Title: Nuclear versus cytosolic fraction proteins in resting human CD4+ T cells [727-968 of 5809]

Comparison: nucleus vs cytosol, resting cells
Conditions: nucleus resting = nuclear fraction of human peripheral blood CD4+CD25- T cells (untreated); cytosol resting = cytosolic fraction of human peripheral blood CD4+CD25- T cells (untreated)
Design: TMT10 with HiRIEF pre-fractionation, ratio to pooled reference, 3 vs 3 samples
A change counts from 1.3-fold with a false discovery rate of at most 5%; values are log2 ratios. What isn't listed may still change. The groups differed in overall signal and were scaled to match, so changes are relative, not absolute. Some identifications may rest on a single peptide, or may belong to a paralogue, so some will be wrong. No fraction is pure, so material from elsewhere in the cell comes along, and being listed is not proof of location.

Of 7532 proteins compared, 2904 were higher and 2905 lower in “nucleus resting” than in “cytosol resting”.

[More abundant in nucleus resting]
gene_name,accession,protein,log2_ratio,consistent_replicates
RIF1,Q5UIP0,Telomere-associated protein RIF1,+2.9,3/3
WIZ,O95785,Protein Wiz,+2.9,3/3
ZNF524,Q96C55,Zinc finger protein 524,+2.9,2/2
SNRNP200,O75643,U5 small nuclear ribonucleoprotein 200 kDa helicase,+2.9,3/3
PHC1,ENSP00000399194.2,polyhomeotic homolog 1,+2.9,2/2
NKRF,O15226,NF-kappa-B-repressing factor,+2.9,3/3
INTS1,Q8N201,Integrator complex subunit 1,+2.9,3/3
MRGBP,Q9NV56,MRG/MORF4L-binding protein,+2.9,3/3
NSD3,Q9BZ95,Histone-lysine N-methyltransferase NSD3,+2.9,3/3
VRK3,Q8IV63,Serine/threonine-protein kinase VRK3,+2.9,3/3
DERL1,ENSP00000389965.2,derlin 1,+2.9,3/3
SUZ12,Q15022,Polycomb protein SUZ12,+2.9,3/3
L3MBTL2,Q969R5,Lethal(3)malignant brain tumor-like protein 2,+2.9,3/3
LACTB,P83111,"Serine beta-lactamase-like protein LACTB, mitochondrial",+2.9,3/3
MYBBP1A,Q9BQG0,Myb-binding protein 1A,+2.9,3/3
KCTD18,Q6PI47,BTB/POZ domain-containing protein KCTD18,+2.9,3/3
IKZF3,Q9UKT9,Zinc finger protein Aiolos,+2.9,3/3
ZFY,P08048,Zinc finger Y-chromosomal protein,+2.9,2/2
BICRA,Q9NZM4,BRD4-interacting chromatin-remodeling complex-associated protein,+2.9,3/3
ZC3HC1,ENSP00000418533.1,zinc finger C3HC-type containing 1,+2.9,3/3
SUDS3,Q9H7L9,Sin3 histone deacetylase corepressor complex component SDS3,+2.9,3/3
LEF1,Q9UJU2,Lymphoid enhancer-binding factor 1,+2.8,3/3
RBMX,P38159,"RNA-binding motif protein, X chromosome",+2.8,3/3
ISY1,Q9ULR0,Pre-mRNA-splicing factor ISY1 homolog,+2.8,3/3
IKZF1,Q13422,DNA-binding protein Ikaros,+2.8,3/3
COIL,P38432,Coilin,+2.8,3/3
SART1,O43290,U4/U6.U5 tri-snRNP-associated protein 1,+2.8,3/3
SNU13,P55769,NHP2-like protein 1,+2.8,3/3
CPSF4,O95639,Cleavage and polyadenylation specificity factor subunit 4,+2.8,3/3
KRR1,Q13601,KRR1 small subunit processome component homolog,+2.8,3/3
HNRNPA3,P51991,Heterogeneous nuclear ribonucleoprotein A3,+2.8,3/3
HNRNPU,ENSP00000283179.9,heterogeneous nuclear ribonucleoprotein U,+2.8,3/3
WDR33,Q9C0J8,pre-mRNA 3' end processing protein WDR33,+2.8,3/3
ZC3H10,Q96K80,Zinc finger CCCH domain-containing protein 10,+2.8,3/3
MAZ,P56270,Myc-associated zinc finger protein,+2.8,3/3
RNF169,Q8NCN4,E3 ubiquitin-protein ligase RNF169,+2.8,3/3
RCL1,Q9Y2P8,RNA 3'-terminal phosphate cyclase-like protein,+2.8,3/3
BRD7,Q9NPI1,Bromodomain-containing protein 7,+2.8,3/3
NCOA5,Q9HCD5,Nuclear receptor coactivator 5,+2.8,3/3
NOP14,P78316,Nucleolar protein 14,+2.8,3/3
TRA2A,Q13595,Transformer-2 protein homolog alpha,+2.8,3/3
NKAPD1,Q6ZUT1,Uncharacterized protein NKAPD1,+2.8,3/3
ACIN1,Q9UKV3,Apoptotic chromatin condensation inducer in the nucleus,+2.8,3/3
RALY,Q9UKM9,RNA-binding protein Raly,+2.8,3/3
TBP,ENSP00000484118.1,TATA-box binding protein,+2.8,3/3
SNRPC,P09234,U1 small nuclear ribonucleoprotein C,+2.8,3/3
ZNF131,P52739,Zinc finger protein 131,+2.8,3/3
ZNF839,ENSP00000452983.1,zinc finger protein 839,+2.8,2/2
SRSF7,Q16629,Serine/arginine-rich splicing factor 7,+2.8,3/3
NUP35,Q8NFH5,Nucleoporin NUP35,+2.8,3/3
UTY,O14607,Histone demethylase UTY,+2.8,2/2
BCAS2,O75934,Pre-mRNA-splicing factor SPF27,+2.8,3/3
INTS3,Q68E01,Integrator complex subunit 3,+2.8,3/3
HEATR1,Q9H583,HEAT repeat-containing protein 1,+2.8,3/3
MTIF3,Q9H2K0,"Translation initiation factor IF-3, mitochondrial",+2.8,3/3
THRAP3,Q9Y2W1,Thyroid hormone receptor-associated protein 3,+2.8,3/3
ZCCHC9,Q8N567,Zinc finger CCHC domain-containing protein 9,+2.8,3/3
CCAR1,Q8IX12,Cell division cycle and apoptosis regulator protein 1,+2.8,3/3
BRI3BP,Q8WY22,BRI3-binding protein,+2.8,3/3
INTS4,Q96HW7,Integrator complex subunit 4,+2.8,3/3
IK,Q13123,Protein Red,+2.8,3/3
CREB1,P16220,Cyclic AMP-responsive element-binding protein 1,+2.8,3/3
UTP15,Q8TED0,U3 small nucleolar RNA-associated protein 15 homolog,+2.8,3/3
KDM5A,P29375,Lysine-specific demethylase 5A,+2.8,3/3
SIN3B,O75182,Paired amphipathic helix protein Sin3b,+2.8,3/3
PHF21A,Q96BD5,PHD finger protein 21A,+2.8,3/3
SAP30L,Q9HAJ7,Histone deacetylase complex subunit SAP30L,+2.8,3/3
C19orf53,Q9UNZ5,Leydig cell tumor 10 kDa protein homolog,+2.8,3/3
TASP1,Q9H6P5,Threonine aspartase 1,+2.8,3/3
SNW1,Q13573,SNW domain-containing protein 1,+2.8,3/3
ZFR,Q96KR1,Zinc finger RNA-binding protein,+2.8,3/3
RBM10,P98175,RNA-binding protein 10,+2.8,3/3
ATAD2,Q6PL18,ATPase family AAA domain-containing protein 2,+2.8,3/3
THAP11,Q96EK4,THAP domain-containing protein 11,+2.8,2/2
NUP42,O15504,Nucleoporin NUP42,+2.8,3/3
GLE1,Q53GS7,mRNA export factor GLE1,+2.8,3/3
RANBP2,P49792,E3 SUMO-protein ligase RanBP2,+2.8,3/3
CWC15,Q9P013,Spliceosome-associated protein CWC15 homolog,+2.8,3/3
ZMYM4,Q5VZL5,Zinc finger MYM-type protein 4,+2.8,3/3
POGZ,Q7Z3K3,Pogo transposable element with ZNF domain,+2.8,3/3
DNAJA3,Q96EY1,"DnaJ homolog subfamily A member 3, mitochondrial",+2.8,3/3
USF2,Q15853,Upstream stimulatory factor 2,+2.7,3/3
ENSP00000378279.2,ENSP00000378279.2,matrin 3,+2.7,3/3
ZNF3,P17036,Zinc finger protein 3,+2.7,3/3
POLR2D,O15514,DNA-directed RNA polymerase II subunit RPB4,+2.7,2/2
RBM12B,Q8IXT5,RNA-binding protein 12B,+2.7,3/3
NPAT,Q14207,Protein NPAT,+2.7,3/3
RBM14,Q96PK6,RNA-binding protein 14,+2.7,3/3
U2SURP,O15042,U2 snRNP-associated SURP motif-containing protein,+2.7,3/3
YLPM1,P49750,YLP motif-containing protein 1,+2.7,3/3
MXD4,ENSP00000422660.1,MAX dimerization protein 4,+2.7,2/2
ZC3H18,Q86VM9,Zinc finger CCCH domain-containing protein 18,+2.7,3/3
POLR2G,P62487,DNA-directed RNA polymerase II subunit RPB7,+2.7,3/3
SETD2,Q9BYW2,Histone-lysine N-methyltransferase SETD2,+2.7,3/3
TAF10,ENSP00000480402.1,TATA-box binding protein associated factor 10,+2.7,3/3
SATB1,Q01826,DNA-binding protein SATB1,+2.7,3/3
ELMSAN1,ENSP00000407767.2,ELM2 and Myb/SANT domain containing 1,+2.7,3/3
PDP2,Q9P2J9,"[Pyruvate dehydrogenase [acetyl-transferring]]-phosphatase 2, mitochondrial",+2.7,3/3
ZNF740,Q8NDX6,Zinc finger protein 740,+2.7,3/3
JADE2,Q9NQC1,E3 ubiquitin-protein ligase Jade-2,+2.7,3/3
FOSB,P53539,Protein FosB,+2.7,2/2
EMSY,Q7Z589,BRCA2-interacting transcriptional repressor EMSY,+2.7,3/3
CREBZF,ENSP00000433380.2,CREB/ATF bZIP transcription factor,+2.7,2/2
UTP4,Q969X6,U3 small nucleolar RNA-associated protein 4 homolog,+2.7,3/3
RBM15B,Q8NDT2,Putative RNA-binding protein 15B,+2.7,3/3
NFIA,ENSP00000419785.2,nuclear factor I A,+2.7,3/3
ALYREF,ENSP00000421592.2,Aly/REF export factor,+2.7,3/3
DDB2,Q92466,DNA damage-binding protein 2,+2.7,3/3
RPL7L1,Q6DKI1,Ribosomal protein uL30-like,+2.7,3/3
ATRX,P46100,Transcriptional regulator ATRX,+2.7,3/3
PTRH1,Q86Y79,Peptidyl-tRNA hydrolase,+2.7,2/2
INO80D,Q53TQ3,INO80 complex subunit D,+2.7,2/2
B3GALT6,Q96L58,"Beta-1,3-galactosyltransferase 6",+2.7,3/3
MXI1,ENSP00000407711.1,"MAX interactor 1, dimerization protein",+2.7,2/2
NOL10,Q9BSC4,Nucleolar protein 10,+2.7,3/3
INIP,Q9NRY2,SOSS complex subunit C,+2.7,3/3
BDP1,A6H8Y1,Transcription factor TFIIIB component B'' homolog,+2.7,2/2
DNTTIP2,Q5QJE6,Deoxynucleotidyltransferase terminal-interacting protein 2,+2.7,3/3
RAD21,O60216,Double-strand-break repair protein rad21 homolog,+2.7,3/3
NIP7,Q9Y221,60S ribosome subunit biogenesis protein NIP7 homolog,+2.7,3/3
BAZ2A,ENSP00000368754.3,bromodomain adjacent to zinc finger domain 2A,+2.7,3/3

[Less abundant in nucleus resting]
gene,accession,protein_name,log2_ratio,consistent_replicates
MYLK,Q15746,"Myosin light chain kinase, smooth muscle",-2.3,3/3
GNPDA2,Q8TDQ7,Glucosamine-6-phosphate deaminase 2,-2.3,3/3
CHMP4B,Q9H444,Charged multivesicular body protein 4b,-2.3,3/3
DPP3,Q9NY33,Dipeptidyl peptidase 3,-2.3,3/3
PTPN7,P35236,Tyrosine-protein phosphatase non-receptor type 7,-2.3,3/3
PSAT1,Q9Y617,Phosphoserine aminotransferase,-2.3,3/3
MDH1,P40925,"Malate dehydrogenase, cytoplasmic",-2.3,3/3
RGCC,Q9H4X1,Regulator of cell cycle RGCC,-2.3,3/3
EPS15L1,ENSP00000469495.1,epidermal growth factor receptor pathway substrate 15 like 1,-2.3,3/3
CLIP4,Q8N3C7,CAP-Gly domain-containing linker protein 4,-2.3,2/2
ATOX1,O00244,Copper transport protein ATOX1,-2.3,3/3
ACP1,P24666,Low molecular weight phosphotyrosine protein phosphatase,-2.3,3/3
STAT1,P42224,Signal transducer and activator of transcription 1-alpha/beta,-2.3,3/3
PRDX1,Q06830,Peroxiredoxin-1,-2.3,3/3
FBXO2,Q9UK22,F-box only protein 2,-2.3,3/3
NT5DC1,Q5TFE4,5'-nucleotidase domain-containing protein 1,-2.3,3/3
WDR45,ENSP00000489268.1,WD repeat domain 45,-2.3,3/3
GPN2,Q9H9Y4,GPN-loop GTPase 2,-2.3,3/3
FTL,P02792,Ferritin light chain,-2.3,3/3
CAB39L,ENSP00000416719.1,calcium binding protein 39 like,-2.3,3/3
SYNRG,Q9UMZ2,Synergin gamma,-2.3,3/3
LBH,ENSP00000386106.2,limb bud and heart development,-2.3,3/3
PKN1,Q16512,Serine/threonine-protein kinase N1,-2.3,3/3
SEPW1,ENSP00000480640.1,"selenoprotein W, 1",-2.3,3/3
UAP1,Q16222,UDP-N-acetylhexosamine pyrophosphorylase,-2.3,3/3
INPP4B,O15327,Inositol polyphosphate 4-phosphatase type II,-2.3,3/3
PKM,P14618,Pyruvate kinase PKM,-2.3,3/3
GGA3,Q9NZ52,ADP-ribosylation factor-binding protein GGA3,-2.3,3/3
TP53RK,Q96S44,EKC/KEOPS complex subunit TP53RK,-2.3,3/3
EML4,ENSP00000384939.3,echinoderm microtubule associated protein like 4,-2.3,3/3
MLKL,Q8NB16,Mixed lineage kinase domain-like protein,-2.3,3/3
PRKCQ,Q04759,Protein kinase C theta type,-2.3,3/3
TTC27,Q6P3X3,Tetratricopeptide repeat protein 27,-2.3,3/3
PFKM,P08237,"ATP-dependent 6-phosphofructokinase, muscle type",-2.3,3/3
UBE2O,Q9C0C9,(E3-independent) E2 ubiquitin-conjugating enzyme,-2.3,3/3
DDI2,Q5TDH0,Protein DDI1 homolog 2,-2.3,3/3
PSMF1,ENSP00000246015.4,proteasome inhibitor subunit 1,-2.3,3/3
ATXN10,Q9UBB4,Ataxin-10,-2.3,3/3
TRAPPC12,Q8WVT3,Trafficking protein particle complex subunit 12,-2.3,3/3
RAPGEF1,Q13905,Rap guanine nucleotide exchange factor 1,-2.3,3/3
UBE2Z,Q9H832,Ubiquitin-conjugating enzyme E2 Z,-2.3,3/3
ARFGEF1,Q9Y6D6,Brefeldin A-inhibited guanine nucleotide-exchange protein 1,-2.3,3/3
PSTPIP2,Q9H939,Proline-serine-threonine phosphatase-interacting protein 2,-2.3,3/3
EFL1,Q7Z2Z2,Elongation factor-like GTPase 1,-2.3,3/3
PRKAG1,P54619,5'-AMP-activated protein kinase subunit gamma-1,-2.3,3/3
ACYP1,P07311,Acylphosphatase-1,-2.3,3/3
PDCD6IP,Q8WUM4,Programmed cell death 6-interacting protein,-2.3,3/3
GPI,P06744,Glucose-6-phosphate isomerase,-2.3,3/3
HDHD2,Q9H0R4,Haloacid dehalogenase-like hydrolase domain-containing protein 2,-2.3,3/3
ANKRD44,Q8N8A2,Serine/threonine-protein phosphatase 6 regulatory ankyrin repeat subunit B,-2.3,3/3
TRAF2,Q12933,TNF receptor-associated factor 2,-2.3,3/3
RPLP1,P05386,Large ribosomal subunit protein P1,-2.3,2/2
SKIC2,Q15477,Superkiller complex protein 2,-2.3,3/3
S100A4,P26447,Protein S100-A4,-2.3,3/3
FDPS,P14324,Farnesyl pyrophosphate synthase,-2.3,3/3
PSTPIP1,ENSP00000368914.3,proline-serine-threonine phosphatase interacting protein 1,-2.3,2/2
PTGES3,Q15185,Prostaglandin E synthase 3,-2.3,3/3
COMMD1,Q8N668,COMM domain-containing protein 1,-2.3,3/3
PLCL2,Q9UPR0,Inactive phospholipase C-like protein 2,-2.3,3/3
DNM1,ENSP00000486437.1,dynamin 1,-2.3,3/3
CAPN2,P17655,Calpain-2 catalytic subunit,-2.3,3/3
EIF5A,P63241,Eukaryotic translation initiation factor 5A-1,-2.3,3/3
PPP5C,ENSP00000434329.1,protein phosphatase 5 catalytic subunit,-2.3,3/3
NIBAN2,Q96TA1,Protein Niban 2,-2.3,3/3
PDXDC1,Q6P996,Pyridoxal-dependent decarboxylase domain-containing protein 1,-2.3,3/3
CSE1L,P55060,Exportin-2,-2.3,3/3
NEK9,Q8TD19,Serine/threonine-protein kinase Nek9,-2.3,3/3
RIPK1,Q13546,Receptor-interacting serine/threonine-protein kinase 1,-2.3,3/3
AHSA1,O95433,Activator of 90 kDa heat shock protein ATPase homolog 1,-2.3,3/3
NUDT4,Q9NZJ9,Diphosphoinositol polyphosphate phosphohydrolase 2,-2.3,3/3
SERPINB9,P50453,Serpin B9,-2.3,3/3
GSTM2,P28161,Glutathione S-transferase Mu 2,-2.3,3/3
SOS1,ENSP00000378479.2,SOS Ras/Rac guanine nucleotide exchange factor 1,-2.3,3/3
CDK2,P24941,Cyclin-dependent kinase 2,-2.3,3/3
SNX1,Q13596,Sorting nexin-1,-2.3,3/3
TAX1BP3,O14907,Tax1-binding protein 3,-2.3,2/2
THUMPD3,Q9BV44,tRNA (guanine(6)-N(2))-methyltransferase THUMP3,-2.3,3/3
DPH1,Q9BZG8,2-(3-amino-3-carboxypropyl)histidine synthase subunit 1,-2.3,2/2
CHORDC1,Q9UHD1,Cysteine and histidine-rich domain-containing protein 1,-2.3,3/3
PCTP,Q9UKL6,Phosphatidylcholine transfer protein,-2.3,3/3
SNX6,Q9UNH7,Sorting nexin-6,-2.3,3/3
CASP2,P42575,Caspase-2,-2.3,3/3
ABRAXAS2,Q15018,BRISC complex subunit Abraxas 2,-2.3,3/3
YKT6,O15498,Synaptobrevin homolog YKT6,-2.3,3/3
PPP2R2A,P63151,Serine/threonine-protein phosphatase 2A 55 kDa regulatory subunit B alpha isoform,-2.3,3/3
DDT,P30046,D-dopachrome decarboxylase,-2.3,3/3
GCN1,Q92616,Stalled ribosome sensor GCN1,-2.3,3/3
PSMD9,O00233,26S proteasome non-ATPase regulatory subunit 9,-2.3,3/3
VPS53,Q5VIR6,Vacuolar protein sorting-associated protein 53 homolog,-2.3,3/3
CZIB,Q9NWV4,CXXC motif containing zinc binding protein,-2.3,3/3
NMD3,Q96D46,60S ribosomal export protein NMD3,-2.3,3/3
UBLCP1,Q8WVY7,Ubiquitin-like domain-containing CTD phosphatase 1,-2.3,3/3
PLCL1,Q15111,Inactive phospholipase C-like protein 1,-2.3,3/3
UBL4A,P11441,Ubiquitin-like protein 4A,-2.2,3/3
DRG2,P55039,Developmentally-regulated GTP-binding protein 2,-2.2,3/3
CBL,P22681,E3 ubiquitin-protein ligase CBL,-2.2,3/3
ADSS2,P30520,Adenylosuccinate synthetase isozyme 2,-2.2,3/3
ANKRD54,ENSP00000412534.2,ankyrin repeat domain 54,-2.2,3/3
TMED8,Q6PL24,Protein TMED8,-2.2,3/3
ZBTB8OS,ENSP00000483675.1,zinc finger and BTB domain containing 8 opposite strand,-2.2,3/3
LZIC,Q8WZA0,Protein LZIC,-2.2,3/3
SEC14L2,O76054,SEC14-like protein 2,-2.2,3/3
ADI1,Q9BV57,Acireductone dioxygenase,-2.2,3/3
RABGGTA,Q92696,Geranylgeranyl transferase type-2 subunit alpha,-2.2,3/3
PPP6R1,Q9UPN7,Serine/threonine-protein phosphatase 6 regulatory subunit 1,-2.2,3/3
TANGO2,Q6ICL3,Transport and Golgi organization protein 2 homolog,-2.2,3/3
RIGI,O95786,Antiviral innate immune response receptor RIG-I,-2.2,3/3
ACTN1,P12814,Alpha-actinin-1,-2.2,3/3
ALDOA,ENSP00000336927.5,"aldolase, fructose-bisphosphate A",-2.2,3/3
HINT1,P49773,Adenosine 5'-monophosphoramidase HINT1,-2.2,3/3
GLUL,P15104,Glutamine synthetase,-2.2,3/3
STMN2,ENSP00000430102.1,stathmin 2,-2.2,3/3
IQGAP1,P46940,Ras GTPase-activating-like protein IQGAP1,-2.2,3/3
PTK2B,Q14289,Protein-tyrosine kinase 2-beta,-2.2,3/3
CYLD,Q9NQC7,Ubiquitin carboxyl-terminal hydrolase CYLD,-2.2,3/3
DYNLRB1,Q9NP97,Dynein light chain roadblock-type 1,-2.2,3/3
LYSMD2,Q8IV50,LysM and putative peptidoglycan-binding domain-containing protein 2,-2.2,3/3
MAP3K3,ENSP00000464130.1,mitogen-activated protein kinase kinase kinase 3,-2.2,3/3
TPP2,ENSP00000365220.3,tripeptidyl peptidase 2,-2.2,3/3
RRM1,P23921,Ribonucleoside-diphosphate reductase large subunit,-2.2,3/3
COMMD6,Q7Z4G1,COMM domain-containing protein 6,-2.2,3/3